# TG 18:0_20:3_22:6

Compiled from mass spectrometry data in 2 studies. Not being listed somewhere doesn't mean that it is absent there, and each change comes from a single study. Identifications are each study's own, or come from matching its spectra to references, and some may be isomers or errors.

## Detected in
* adrenal gland (Mus musculus) — 1 study
* small intestine (Mus musculus) — 1 study
* bone marrow-derived macrophages (Mus musculus) — 1 study